Polar metabolites in stool of saline-infused, non-irradiated mice

Stool was collected from mice that received saline by retro-orbital infusion and were not irradiated. These animals are the baseline for a study of how total-body caesium-137 irradiation and iron overload alter metabolism. Stool metabolites were extracted in methanol, acetonitrile and water and measured by reversed-phase LC-MS in positive mode. Faecal metabolites come from both the host and the gut microbiota.

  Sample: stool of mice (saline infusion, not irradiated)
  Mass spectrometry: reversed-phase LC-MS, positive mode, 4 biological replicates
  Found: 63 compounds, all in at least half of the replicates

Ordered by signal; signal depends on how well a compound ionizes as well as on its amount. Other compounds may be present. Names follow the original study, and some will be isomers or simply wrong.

rank,metabolite
1,Glutamic acid
2,Alanine
3,Choline
4,Acetylcholine
5,5-Oxoproline
6,Guanine
7,Dimethylglycine
8,Lysine
9,Indoxyl
10,Citrulline
11,Cytosine
12,Pyridoxal
13,Tryptophan
14,Methionine
15,Cytidine
16,Carnitine
17,Anthranilic acid
18,Adenosine
19,gamma-Glutamylalanine
20,Nicotinamide
21,Creatine
22,4-Acetamidobutanoic acid
23,CAR 2:0
24,CAR 12:0
25,gamma-Glutamylglutamine
26,gamma-Glutamyl-gamma-aminobutyric acid
27,Creatinine
28,Spermidine
29,3-Methyldioxyindole
30,Glycine
31,Ectoine
32,Methionine sulfoxide
33,Histidine
34,Dopamine
35,Arginine
36,CAR 4:0;DC
37,Ornithine
38,Phosphoserine
39,N-Formylkynurenine
40,6-Hydroxykynurenic acid
41,"5,6-Dihydrothymine"
42,CAR 4:0
43,5-Hydroxyisouric acid
44,Epinephrine
45,CAR 3:0
46,"5,6-Dihydrouracil"
47,CAR 6:0;DC
48,CAR 5:0;OH
49,Argininosuccinic acid
50,CAR 5:1
51,CAR 5:0
52,10-Formyltetrahydrofolic acid
53,AMP
54,Putrescine
55,Indolepyruvic acid
56,CAR 4:0;OH
57,"5,10-Methenyltetrahydrofolic acid"
58,10-Formyldihydrofolic acid
59,CAR 6:0
60,Uric acid
61,5'-Phosphoribosyl-N-formylglycinamide
62,Indole-3-acetaldehyde
63,CAR 8:1

Amino acids such as glutamate and alanine give the strongest signals, followed by choline, acetylcholine and 5-oxoproline. Short- and medium-chain acylcarnitines are detected but rank low.